## Protein content of human Huh-7 hepatoma cells, untreated and exposed to alpha-amanitin (rows 1–260 of 1562)

Huh-7 is a human hepatocellular carcinoma cell line that is widely used as a model of liver cells. Alpha-amanitin, the main toxin of the death cap mushroom Amanita phalloides, blocks RNA polymerase II and so shuts down messenger RNA synthesis, which underlies its damage to the liver. This list pools soluble proteins from urea lysates of untreated cells and of cells exposed to 2, 5 or 10 µM alpha-amanitin for 24 hours.

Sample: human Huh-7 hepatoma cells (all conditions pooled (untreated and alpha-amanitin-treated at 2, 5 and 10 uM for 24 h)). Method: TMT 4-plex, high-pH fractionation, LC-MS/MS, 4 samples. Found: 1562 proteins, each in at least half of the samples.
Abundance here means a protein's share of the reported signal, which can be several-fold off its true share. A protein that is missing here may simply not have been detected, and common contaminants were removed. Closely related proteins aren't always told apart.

VIM: 1.1%; KRT8: 0.96%; ACTG1/ACTB: 0.93%; FASN: 0.89%; KRT18: 0.79%; SPTBN1: 0.79%; EEF2: 0.71%; HSP90AA1: 0.69%; P4HB: 0.68%; HSP90B1: 0.64%; SPTAN1: 0.63%; PKM: 0.61%; DYNC1H1: 0.6%; HSPA8: 0.6%; ENO1: 0.59%; GAPDH: 0.58%; NCL: 0.57%; PRDX1: 0.57%; FLNA: 0.56%; LMNA: 0.56%; TUBA1B: 0.51%; HSP90AB1: 0.49%; FLNB: 0.48%; NES: 0.48%; TLN1: 0.48%.
HSPA5: 0.47%; ALDH1A1: 0.47%; EEF1A1P5/EEF1A1: 0.46%; TUBB4B: 0.45%; ACTN4: 0.44%; HNRNPA2B1: 0.44%; ANXA2/ANXA2P2: 0.44%; PDIA3: 0.42%; UBA1: 0.41%; TPI1: 0.41%; CCT8: 0.41%; ALDOA: 0.41%; H1-2: 0.39%; EEF1G: 0.38%; VCP: 0.37%; H2BC14/H2BC15/H2BC9/…: 0.37%; CLTC: 0.37%; MYH9: 0.36%; HSPD1: 0.36%; IDH1: 0.36%; PLEC: 0.36%; PGK1: 0.34%; PDIA4: 0.34%; MDH2: 0.34%; CCT3: 0.34%.
HNRNPK: 0.33%; ANXA5: 0.32%; LDHA: 0.32%; EIF4A1: 0.32%; RBMX/RBMXL1: 0.3%; HSPA4: 0.3%; HSPA9: 0.29%; PPIA: 0.29%; TPM4: 0.29%; H3C15/H3-4/H3C1/…: 0.29%; CCT7: 0.28%; CCT4: 0.28%; RPN1: 0.28%; TALDO1: 0.28%; RAB1A: 0.28%; ATP5F1A: 0.27%; CALR: 0.27%; ATP1A1: 0.27%; RPL4: 0.27%; YWHAZ: 0.27%; EZR: 0.27%; CFL1: 0.25%; AARS1: 0.25%; PHB2: 0.25%; ITGB1: 0.25%.
RPL28: 0.25%; HNRNPU: 0.25%; SLC25A5: 0.25%; RPS3: 0.24%; PFN1: 0.24%; TAGLN2: 0.24%; HSPE1: 0.24%; PABPC1/PABPC3: 0.24%; TPM3: 0.24%; CAP1: 0.24%; RRBP1: 0.24%; RPL13: 0.24%; CCT5: 0.23%; HADHA: 0.23%; RPL7A: 0.22%; RPS3A: 0.22%; DHX9: 0.22%; DDB1: 0.22%; RPL3: 0.22%; UGDH: 0.22%; DARS1: 0.22%; RPS8: 0.22%; HMGCS1: 0.22%; HNRNPM: 0.21%; ECH1: 0.21%.
CCT6A: 0.21%; PRKDC: 0.21%; CKAP4: 0.21%; LASP1: 0.21%; SND1: 0.21%; ACSL4: 0.21%; EPRS1: 0.21%; PCBP1: 0.21%; RPS9: 0.21%; TCP1: 0.21%; VIL1: 0.2%; CLIC1: 0.2%; LRPPRC: 0.2%; CCT2: 0.2%; XRCC6: 0.2%; PHGDH: 0.2%; AHCY: 0.2%; CAPZB: 0.2%; HNRNPC: 0.19%; SYNCRIP: 0.19%; PEBP1: 0.19%; RPS6KA3: 0.19%; HSPB1: 0.19%; RPS19: 0.19%; RPS2: 0.19%.
MAP4: 0.19%; PGD: 0.19%; PHB1: 0.19%; ACLY: 0.19%; RPL24: 0.19%; TXN: 0.19%; RALY: 0.19%; SFPQ: 0.18%; PSMA6: 0.18%; TFRC: 0.18%; HNRNPA1/HNRNPA1L3/HNRNPA1L2: 0.18%; RAN: 0.18%; HNRNPL: 0.18%; NME2/NME1: 0.18%; PPA1: 0.18%; LMNB1: 0.17%; KPNB1: 0.17%; H4C1: 0.17%; GLUD1/GLUD2: 0.17%; PSAT1: 0.17%; GDI2: 0.17%; RPL7: 0.17%; TARS1: 0.17%; DDX17: 0.17%; PRKCSH: 0.17%.
H2AC7: 0.17%; PARP1: 0.17%; EIF3B: 0.17%; PRDX3: 0.16%; HSPH1: 0.16%; RACK1: 0.16%; WDR1: 0.16%; PSMA3: 0.16%; ARCN1: 0.16%; ATP5F1B: 0.16%; PPIB: 0.16%; HSPA1B/HSPA1A: 0.16%; DPP3: 0.16%; COPB2: 0.16%; YARS1: 0.16%; GPI: 0.16%; MATR3: 0.16%; RPS11: 0.16%; S100A11: 0.15%; LMNB2: 0.15%; AP1B1: 0.15%; PSMC2: 0.15%; PDCD6IP: 0.15%; HNRNPD: 0.15%; PYGB: 0.15%.
AHNAK: 0.15%; ERP29: 0.15%; SEPTIN9: 0.15%; OLA1: 0.15%; DHCR7: 0.15%; IGF2BP1: 0.15%; CS: 0.15%; EIF3A: 0.15%; RNH1: 0.14%; RAD23B: 0.14%; STMN1: 0.14%; VARS1: 0.14%; RANBP1: 0.14%; GANAB: 0.14%; RPL18: 0.14%; RPL5: 0.14%; RAB11B/RAB11A: 0.14%; CHMP2B: 0.14%; AIFM1: 0.14%; TUBB: 0.14%; EEF1D: 0.14%; FABP1: 0.14%; RPL15: 0.14%; NPM1: 0.14%; SCFD1: 0.13%.
YWHAE: 0.13%; EEF1B2: 0.13%; CAPRIN1: 0.13%; RPLP0/RPLP0P6: 0.13%; CPNE1: 0.13%; CTSD: 0.13%; MTHFD1: 0.13%; ATIC: 0.13%; CORO1C: 0.13%; RPL13A: 0.13%; TUFM: 0.13%; RPSA: 0.13%; GARS1: 0.13%; RPS6: 0.12%; RPS12: 0.12%; RPS4X: 0.12%; UCHL1: 0.12%; RPL6: 0.12%; XRCC5: 0.12%; PC: 0.12%; ICAM1: 0.12%; RPL34: 0.12%; SERPINH1: 0.12%; RPS5: 0.12%; PDIA6: 0.12%.
PRDX2: 0.12%; STIP1: 0.12%; RPS16: 0.12%; PA2G4: 0.12%; THRAP3: 0.12%; ANXA4: 0.12%; HNRNPF: 0.12%; RAB7A: 0.11%; HNRNPH1/HNRNPH2: 0.11%; KHSRP: 0.11%; RPL17: 0.11%; SLC25A1: 0.11%; RPL37A: 0.11%; ATP5PO: 0.11%; RPS18: 0.11%; ANXA7: 0.11%; RPL10A: 0.11%; SRSF1: 0.11%; FKBP4: 0.11%; PLS3: 0.11%; RBM14: 0.11%; DDX5: 0.11%; GSS: 0.11%; PSMA1: 0.11%; SF3B3: 0.11%.
CORO1B: 0.11%; CAND1: 0.11%; TKT: 0.11%; PAICS: 0.11%; ATP2A2: 0.11%; ANP32A: 0.11%; CKB: 0.1%; PSMD2: 0.1%; TBCB: 0.1%; ETFA: 0.1%.

Keratins 8 and 18, the simple-epithelial keratin pair typical of hepatocyte-derived cells, rank near the top next to vimentin and nestin. Fatty acid synthase and aldehyde dehydrogenase 1A1 are also highly ranked. Because treated cells are pooled in, the list reflects a mix of normal and toxin-exposed states. The four replicates are two biological samples, each measured twice.